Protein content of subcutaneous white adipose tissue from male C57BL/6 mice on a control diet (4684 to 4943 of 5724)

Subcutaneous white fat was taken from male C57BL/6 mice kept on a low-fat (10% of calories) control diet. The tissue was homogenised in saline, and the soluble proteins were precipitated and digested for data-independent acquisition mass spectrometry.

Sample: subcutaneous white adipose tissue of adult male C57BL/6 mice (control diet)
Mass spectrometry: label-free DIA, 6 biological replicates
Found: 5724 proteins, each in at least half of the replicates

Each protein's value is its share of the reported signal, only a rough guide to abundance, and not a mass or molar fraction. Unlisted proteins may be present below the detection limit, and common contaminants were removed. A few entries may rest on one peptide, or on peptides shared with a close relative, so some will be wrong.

rank	symbol	description	share (ppm)	seen in
4684	Aaas	Aladin	9	6/6
4685	Plp1	Myelin proteolipid protein	9	4/6
4686	Map4k5	Mitogen-activated protein kinase kinase kinase kinase 5	9	6/6
4687	Myct1	Myc target protein 1	8.9	5/6
4688	Kif13a	Kinesin-like protein KIF13A	8.9	6/6
4689	Pole3	DNA polymerase epsilon subunit 3	8.9	6/6
4690	Ncam1	Neural cell adhesion molecule 1	8.9	6/6
4691	Cnn1	Calponin-1	8.9	5/6
4692	Ckap5	Cytoskeleton-associated protein 5	8.9	6/6
4693	Zfr	Zinc finger RNA-binding protein	8.9	6/6
4694	Vps13a	Intermembrane lipid transfer protein VPS13A	8.9	6/6
4695	Rpp25l	Ribonuclease P protein subunit p25-like protein	8.9	6/6
4696	Cela2a	Chymotrypsin-like elastase family member 2A	8.9	4/6
4697	Kifap3	Kinesin-associated protein 3	8.8	6/6
4698	Ccdc9	Coiled-coil domain-containing protein 9	8.8	3/6
4699	Pds5b	Sister chromatid cohesion protein PDS5 homolog B	8.8	6/6
4700	Mrps18c	Small ribosomal subunit protein bS18m	8.8	6/6
4701	Commd4	COMM domain-containing protein 4	8.8	6/6
4702	Hax1	HCLS1-associated protein X-1	8.8	6/6
4703	Tp53bp2	Apoptosis-stimulating of p53 protein 2	8.8	6/6
4704	Sf3b4	Splicing factor 3B subunit 4	8.8	6/6
4705	Nxf1	Nuclear RNA export factor 1	8.8	5/6
4706	Sh2b1	SH2B adapter protein 1	8.8	6/6
4707	Nfatc2	Nuclear factor of activated T-cells, cytoplasmic 2	8.8	6/6
4708	Afg2a	ATPase family gene 2 protein homolog A	8.8	6/6
4709	Ccdc51	Mitochondrial potassium channel	8.8	6/6
4710	Cog8	Conserved oligomeric Golgi complex subunit 8	8.8	6/6
4711	Toe1	Target of EGR1 protein 1	8.7	6/6
4712	S100b	Protein S100-B	8.7	5/6
4713	Fundc1	FUN14 domain-containing protein 1	8.7	6/6
4714	Gk	Glycerol kinase	8.7	5/6
4715	Slc12a2	Solute carrier family 12 member 2	8.7	5/6
4716	Ubr3	E3 ubiquitin-protein ligase UBR3	8.7	6/6
4717	Aldh1l2	Mitochondrial 10-formyltetrahydrofolate dehydrogenase	8.7	6/6
4718	Nod1	Nucleotide-binding oligomerization domain-containing protein 1	8.7	6/6
4719	Tmt1b	Thiol S-methyltransferase TMT1B	8.7	6/6
4720	Higd1a	HIG1 domain family member 1A, mitochondrial	8.7	4/6
4721	Nme7	Nucleoside diphosphate kinase homolog 7	8.7	5/6
4722	Kif21a	Kinesin-like protein KIF21A	8.7	6/6
4723	Supv3l1	ATP-dependent RNA helicase SUPV3L1, mitochondrial	8.7	6/6
4724	Inpp5f	Phosphatidylinositide phosphatase SAC2	8.7	6/6
4725	Nup88	Nuclear pore complex protein Nup88	8.7	6/6
4726	Mcm6	DNA replication licensing factor MCM6	8.7	6/6
4727	Mblac1	Metallo-beta-lactamase domain-containing protein 1	8.7	5/6
4728	Tbc1d10b	TBC1 domain family member 10B	8.7	6/6
4729	Slc7a10	Asc-type amino acid transporter 1	8.7	6/6
4730	Hypk	Huntingtin-interacting protein K	8.6	6/6
4731	Abr	Active breakpoint cluster region-related protein	8.6	6/6
4732	Dido1	Death-inducer obliterator 1	8.6	3/6
4733	Slit3	Slit homolog 3 protein	8.6	6/6
4734	Sc5d	Lathosterol oxidase	8.6	4/6
4735	Cnnm2	Metal transporter CNNM2	8.6	6/6
4736	Ap3m2	AP-3 complex subunit mu-2	8.6	6/6
4737	Retnlg	Resistin-like gamma	8.6	4/6
4738	Tmem165	Putative divalent cation/proton antiporter TMEM165	8.6	6/6
4739	Poldip3	Polymerase delta-interacting protein 3	8.5	6/6
4740	Dnajc2	DnaJ homolog subfamily C member 2	8.5	6/6
4741	Gatad2b	Transcriptional repressor p66-beta	8.5	6/6
4742	Prg4	Proteoglycan 4	8.5	5/6
4743	Csnk1g3	Casein kinase I isoform gamma-3	8.5	6/6
4744	Ptpre	Receptor-type tyrosine-protein phosphatase epsilon	8.5	6/6
4745	Prkag2	5'-AMP-activated protein kinase subunit gamma-2	8.5	6/6
4746	Inppl1	Phosphatidylinositol 3,4,5-trisphosphate 5-phosphatase 2	8.5	6/6
4747	Arhgef40	Rho guanine nucleotide exchange factor 40	8.5	6/6
4748	Ttc1	Tetratricopeptide repeat protein 1	8.5	6/6
4749	Rbp7	Retinoid-binding protein 7	8.5	6/6
4750	Fndc3a	Fibronectin type-III domain-containing protein 3A	8.5	6/6
4751	Mrps25	Small ribosomal subunit protein mS25	8.5	6/6
4752	Plxnd1	Plexin-D1	8.4	6/6
4753	Szrd1	SUZ RNA-binding domain-containing	8.4	6/6
4754	Mrps2	Small ribosomal subunit protein uS2m	8.4	6/6
4755	Bsdc1	BSD domain-containing protein 1	8.4	6/6
4756	Lama5	Laminin subunit alpha-5	8.4	6/6
4757	Acbd6	Acyl-CoA-binding domain-containing protein 6	8.4	6/6
4758	Septin6	Septin-6	8.4	6/6
4759	Fbxl4	F-box/LRR-repeat protein 4	8.4	6/6
4760	Gas6	Growth arrest-specific protein 6	8.4	6/6
4761	Ap4m1	AP-4 complex subunit mu-1	8.4	6/6
4762	Ablim3	Actin-binding LIM protein 3	8.4	6/6
4763	Heph	Hephaestin	8.4	6/6
4764	Fyb1	FYN-binding protein 1	8.4	6/6
4765	Zeb2	Zinc finger E-box-binding homeobox 2	8.3	6/6
4766	Kiaa2013	Uncharacterized protein KIAA2013	8.3	5/6
4767	Apba3	Amyloid-beta A4 precursor protein-binding family A member 3	8.3	5/6
4768	Slc38a10	Solute carrier family 38 member 10	8.3	6/6
4769	Rnf2	E3 ubiquitin-protein ligase RING2	8.3	6/6
4770	Mup17	Major urinary protein 17	8.3	5/6
4771	Rab23	Ras-related protein Rab-23	8.3	6/6
4772	Stard3	StAR-related lipid transfer protein 3	8.3	6/6
4773	Eif2ak2	Interferon-induced, double-stranded RNA-activated protein kinase	8.3	6/6
4774	Dnajc19	Mitochondrial import inner membrane translocase subunit TIM14	8.3	6/6
4775	Scyl3	Protein-associating with the carboxyl-terminal domain of ezrin	8.3	6/6
4776	Ppp1r11	E3 ubiquitin-protein ligase PPP1R11	8.3	6/6
4777	Pyhin1	Pyrin and HIN domain-containing protein 1	8.3	5/6
4778	Pml	Protein PML	8.3	6/6
4779	Larp4b	La-related protein 4B	8.3	6/6
4780	Hk3	Hexokinase-3	8.3	6/6
4781	Gxylt1	Glucoside xylosyltransferase 1	8.2	6/6
4782	Exosc4	Exosome complex component RRP41	8.2	6/6
4783	Npr1	Atrial natriuretic peptide receptor 1	8.2	5/6
4784	Cd59a	CD59A glycoprotein	8.2	6/6
4785	Ighv3-6	Ig heavy chain V region 3-6	8.2	6/6
4786	Cela1	Chymotrypsin-like elastase family member 1	8.2	5/6
4787	Cdc42ep4	Cdc42 effector protein 4	8.2	6/6
4788	Ccdc134	Coiled-coil domain-containing protein 134	8.2	6/6
4789	Mfsd5	Molybdate-anion transporter	8.2	6/6
4790	Tbc1d10a	TBC1 domain family member 10A	8.2	5/6
4791	Ralbp1	RalA-binding protein 1	8.2	6/6
4792	Ppp1r37	Protein phosphatase 1 regulatory subunit 37	8.2	6/6
4793	Scyl2	SCY1-like protein 2	8.1	6/6
4794	Mcfd2	Multiple coagulation factor deficiency protein 2 homolog	8.1	6/6
4795	Abcb6	ATP-binding cassette sub-family B member 6	8.1	6/6
4796	Thoc6	THO complex subunit 6 homolog	8.1	6/6
4797	Vav1	Proto-oncogene vav	8.1	6/6
4798	Atp8a1	Phospholipid-transporting ATPase IA	8.1	6/6
4799	Tfe3	Transcription factor E3	8.1	6/6
4800	Scrn3	Secernin-3	8.1	6/6
4801	Mre11	Double-strand break repair protein MRE11	8.1	6/6
4802	Dph2	2-(3-amino-3-carboxypropyl)histidine synthase subunit 2	8.1	6/6
4803	Prpf40a	Pre-mRNA-processing factor 40 homolog A	8.1	6/6
4804	Neo1	Neogenin	8.1	6/6
4805	Arhgef10	Rho guanine nucleotide exchange factor 10	8.1	6/6
4806	Akap8	A-kinase anchor protein 8	8.1	5/6
4807	Wdr18	WD repeat-containing protein 18	8.1	5/6
4808	Bcr	Breakpoint cluster region protein	8.1	5/6
4809	Spats2	Spermatogenesis-associated serine-rich protein 2	8.1	5/6
4810	Rasa2	Ras GTPase-activating protein 2	8	6/6
4811	Pde1b	Dual specificity calcium/calmodulin-dependent 3',5'-cyclic nucleotide phosphodiesterase 1B	8	6/6
4812	Tacc2	Transforming acidic coiled-coil-containing protein 2	8	6/6
4813	Grsf1	G-rich sequence factor 1	8	6/6
4814	Ralgapa2	Ral GTPase-activating protein subunit alpha-2	8	6/6
4815	Pex11a	Peroxisomal membrane protein 11A	8	6/6
4816	Tpst2	Protein-tyrosine sulfotransferase 2	8	6/6
4817	Psmg3	Proteasome assembly chaperone 3	8	6/6
4818	Rnf170	E3 ubiquitin-protein ligase RNF170	8	6/6
4819	Slc29a3	Equilibrative nucleoside transporter 3	8	6/6
4820	Golph3	Golgi phosphoprotein 3	8	6/6
4821	Dusp22	Dual specificity protein phosphatase 22	8	5/6
4822	Micall1	MICAL-like protein 1	8	6/6
4823	Podxl	Podocalyxin	8	6/6
4824	Cdc123	Translation initiation factor eIF2 assembly protein	8	6/6
4825	Prpf6	Pre-mRNA-processing factor 6	8	6/6
4826	Coa7	Cytochrome c oxidase assembly factor 7	8	5/6
4827	Ephb2	Ephrin type-B receptor 2	8	6/6
4828	Mmrn2	Multimerin-2	7.9	6/6
4829	Tango2	Transport and Golgi organization 2 homolog	7.9	6/6
4830	Rmnd1	Required for meiotic nuclear division protein 1 homolog	7.9	5/6
4831	P10404	MLV-related proviral Env polyprotein	7.9	6/6
4832	Lpar1	Lysophosphatidic acid receptor 1	7.9	4/6
4833	Krit1	Krev interaction trapped protein 1	7.9	6/6
4834	Rrad	GTP-binding protein RAD	7.9	6/6
4835	Rem1	GTP-binding protein REM 1	7.9	6/6
4836	Psmg2	Proteasome assembly chaperone 2	7.9	6/6
4837	Papln	Papilin	7.9	5/6
4838	Chm	Rab proteins geranylgeranyltransferase component A 1	7.9	6/6
4839	Pde3a	cGMP-inhibited 3',5'-cyclic phosphodiesterase 3A	7.9	6/6
4840	Gipc1	PDZ domain-containing protein GIPC1	7.9	6/6
4841	Q9CRC3	UPF0235 protein C15orf40 homolog	7.9	6/6
4842	Parn	Poly(A)-specific ribonuclease PARN	7.9	6/6
4843	H2ax	Histone H2AX	7.9	6/6
4844	Q8C3W1	Uncharacterized protein C1orf198 homolog	7.9	6/6
4845	Coq8b	Atypical kinase COQ8B, mitochondrial	7.8	5/6
4846	Rnf123	E3 ubiquitin-protein ligase RNF123	7.8	6/6
4847	Agxt2	Alanine--glyoxylate aminotransferase 2, mitochondrial	7.8	6/6
4848	Gabpa	GA-binding protein alpha chain	7.8	6/6
4849	Cbx5	Chromobox protein homolog 5	7.8	5/6
4850	Tmem263	Transmembrane protein 263	7.8	6/6
4851	Tprkb	EKC/KEOPS complex subunit Tprkb	7.8	6/6
4852	Slc7a6os	Probable RNA polymerase II nuclear localization protein SLC7A6OS	7.8	6/6
4853	Ccdc9b	Coiled-coil domain-containing protein 9B	7.8	3/6
4854	Dennd4b	DENN domain-containing protein 4B	7.8	6/6
4855	B3galt2	Beta-1,3-galactosyltransferase 2	7.8	6/6
4856	Col6a6	Collagen alpha-6(VI) chain	7.8	6/6
4857	Rrm1	Ribonucleoside-diphosphate reductase large subunit	7.7	6/6
4858	Tor1a	Torsin-1A	7.7	6/6
4859	Nup98	Nuclear pore complex protein Nup98-Nup96	7.7	6/6
4860	Aagab	Alpha- and gamma-adaptin-binding protein p34	7.7	5/6
4861	Angptl2	Angiopoietin-related protein 2	7.7	6/6
4862	Ciao3	Cytosolic iron-sulfur assembly component 3	7.7	6/6
4863	Alg9	Alpha-1,2-mannosyltransferase ALG9	7.7	6/6
4864	Loxl1	Lysyl oxidase homolog 1	7.7	6/6
4865	Dctpp1	dCTP pyrophosphatase 1	7.7	6/6
4866	Nubpl	Iron-sulfur cluster transfer protein NUBPL	7.7	6/6
4867	Mitd1	MIT domain-containing protein 1	7.7	3/6
4868	Akap10	A-kinase anchor protein 10, mitochondrial	7.7	6/6
4869	Agpat4	1-acyl-sn-glycerol-3-phosphate acyltransferase delta	7.7	6/6
4870	Mgat1	Alpha-1,3-mannosyl-glycoprotein 2-beta-N-acetylglucosaminyltransferase	7.7	6/6
4871	Hopx	Homeodomain-only protein	7.6	4/6
4872	Sptlc1	Serine palmitoyltransferase 1	7.6	6/6
4873	Homer3	Homer protein homolog 3	7.6	6/6
4874	Timm17b	Mitochondrial import inner membrane translocase subunit Tim17-B	7.6	4/6
4875	Otulin	Ubiquitin thioesterase otulin	7.6	5/6
4876	Smarca5	SWI/SNF-related matrix-associated actin-dependent regulator of chromatin subfamily A member 5	7.6	6/6
4877	Abhd6	Monoacylglycerol lipase ABHD6	7.6	6/6
4878	Phkg2	Phosphorylase b kinase gamma catalytic chain, liver/testis isoform	7.6	4/6
4879	Pdxp	Chronophin	7.6	6/6
4880	Arhgap31	Rho GTPase-activating protein 31	7.6	6/6
4881	Atxn3	Ataxin-3	7.6	6/6
4882	Chlsn	Cholesin	7.6	6/6
4883	Rpa1	Replication protein A 70 kDa DNA-binding subunit	7.6	6/6
4884	Ap5z1	AP-5 complex subunit zeta-1	7.6	6/6
4885	Gtf2a1	Transcription initiation factor IIA subunit 1	7.6	4/6
4886	Idua	Alpha-L-iduronidase	7.6	6/6
4887	Tmem223	Transmembrane protein 223	7.6	6/6
4888	Cpsf1	Cleavage and polyadenylation specificity factor subunit 1	7.6	6/6
4889	Keap1	Kelch-like ECH-associated protein 1	7.6	5/6
4890	Sdf4	45 kDa calcium-binding protein	7.6	6/6
4891	Tes	Testin	7.5	6/6
4892	Ap1g2	AP-1 complex subunit gamma-like 2	7.5	5/6
4893	Rnf25	E3 ubiquitin-protein ligase RNF25	7.5	6/6
4894	Rb1cc1	RB1-inducible coiled-coil protein 1	7.5	6/6
4895	Larp4	La-related protein 4	7.5	6/6
4896	Lox	Protein-lysine 6-oxidase	7.5	6/6
4897	Pik3c2a	Phosphatidylinositol 4-phosphate 3-kinase C2 domain-containing subunit alpha	7.5	6/6
4898	Nup160	Nuclear pore complex protein Nup160	7.5	6/6
4899	Gpat4	Glycerol-3-phosphate acyltransferase 4	7.5	6/6
4900	Arl5a	ADP-ribosylation factor-like protein 5A	7.5	5/6
4901	mt-Nd2	NADH-ubiquinone oxidoreductase chain 2	7.5	4/6
4902	Ppp4r3a	Serine/threonine-protein phosphatase 4 regulatory subunit 3A	7.5	6/6
4903	Slc7a6	Y+L amino acid transporter 2	7.5	6/6
4904	Atpaf2	ATP synthase mitochondrial F1 complex assembly factor 2	7.5	6/6
4905	Limd2	LIM domain-containing protein 2	7.5	5/6
4906	Hgh1	Protein HGH1 homolog	7.4	6/6
4907	Qrich1	Transcriptional regulator QRICH1	7.4	6/6
4908	Evl	Ena/VASP-like protein	7.4	6/6
4909	Rgl2	Ral guanine nucleotide dissociation stimulator-like 2	7.4	6/6
4910	Dolk	Dolichol kinase	7.4	4/6
4911	Qtrt2	Queuine tRNA-ribosyltransferase accessory subunit 2	7.4	5/6
4912	Gpihbp1	Glycosylphosphatidylinositol-anchored high density lipoprotein-binding protein 1	7.4	5/6
4913	Ppp3r1	Calcineurin subunit B type 1	7.4	6/6
4914	Agpat5	1-acyl-sn-glycerol-3-phosphate acyltransferase epsilon	7.4	6/6
4915	Snx30	Sorting nexin-30	7.4	4/6
4916	Ksr1	Kinase suppressor of Ras 1	7.4	6/6
4917	Trmt61a	tRNA (adenine(58)-N(1))-methyltransferase catalytic subunit TRMT61A	7.4	6/6
4918	Cox7a1	Cytochrome c oxidase subunit 7A1, mitochondrial	7.3	4/6
4919	Pisd	Phosphatidylserine decarboxylase proenzyme, mitochondrial	7.3	6/6
4920	Mad2l1	Mitotic spindle assembly checkpoint protein MAD2A	7.3	4/6
4921	Ifit1	Antiviral innate immune response effector IFIT1	7.3	6/6
4922	Nup133	Nuclear pore complex protein Nup133	7.3	6/6
4923	Vti1a	Vesicle transport through interaction with t-SNAREs homolog 1A	7.3	6/6
4924	Cops7b	COP9 signalosome complex subunit 7b	7.3	6/6
4925	Itpr1	Inositol 1,4,5-trisphosphate-gated calcium channel ITPR1	7.3	6/6
4926	Septin1	Septin-1	7.3	6/6
4927	Ifitm2	Interferon-induced transmembrane protein 2	7.2	4/6
4928	Eif4ebp2	Eukaryotic translation initiation factor 4E-binding protein 2	7.2	6/6
4929	Itgb3	Integrin beta-3	7.2	6/6
4930	Sltm	SAFB-like transcription modulator	7.2	6/6
4931	Fars2	Phenylalanine--tRNA ligase, mitochondrial	7.2	5/6
4932	Unc119b	Protein unc-119 homolog B	7.2	5/6
4933	Cant1	Soluble calcium-activated nucleotidase 1	7.2	5/6
4934	Avl9	Late secretory pathway protein AVL9 homolog	7.2	6/6
4935	Ralgapa1	Ral GTPase-activating protein subunit alpha-1	7.2	3/6
4936	Gdpgp1	GDP-D-glucose phosphorylase 1	7.2	6/6
4937	Pdk4	[Pyruvate dehydrogenase (acetyl-transferring)] kinase isozyme 4, mitochondrial	7.2	6/6
4938	Cd302	CD302 antigen	7.1	6/6
4939	Cers5	Ceramide synthase 5	7.1	6/6
4940	Rsl1d1	Ribosomal L1 domain-containing protein 1	7.1	6/6
4941	Fut8	Alpha-(1,6)-fucosyltransferase	7.1	5/6
4942	Bcas2	Pre-mRNA-splicing factor SPF27	7.1	6/6
4943	Zc3h15	Zinc finger CCCH domain-containing protein 15	7.1	6/6